Heat-inducible transcription repressor HrcA (hrcA) in Staphylococcus aureus

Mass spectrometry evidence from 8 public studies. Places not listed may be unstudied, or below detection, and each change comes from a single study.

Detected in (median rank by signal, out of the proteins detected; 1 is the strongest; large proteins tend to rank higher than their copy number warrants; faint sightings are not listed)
  cultured cells [rank 980 of 1500 (5 studies, 720 to 1100)]

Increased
  S. aureus Newman cultured in TSB | crizotinib (0.5x MIC, 1 h) vs untreated | 1.7-fold (n=3)
  S. aureus Newman cultured in TSB | crizotinib (0.5x MIC, 2 h) vs untreated | 1.9-fold (n=3)
  Staphylococcus aureus USA300 Lac (JE2) cells | 6 µM L15 (5 h) vs DMSO | 3.6-fold (n=4)
  cells of Staphylococcus aureus USA300 LAC grown in TSB | 16 h vs 3 h of growth | 2.4-fold (n=4)
  Staphylococcus aureus JE2 (MRSA) cultures grown on agar | growth on bovine serum vs growth on BHI | 6.2-fold (n=5)
  Staphylococcus aureus JE2 (MRSA) cultures grown on agar | growth in milk vs growth on BHI | 6-fold (n=5)

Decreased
  Staphylococcus aureus USA300 JE2 transposon mutants grown overnight in Todd Hewitt broth | Stk1 (pknB) disruption vs control sdrE disruption | 1.8-fold (n=4)
  Staphylococcus aureus cultures exposed to acidic DMEM | stp deletion vs wild type | 2.4-fold (n=4)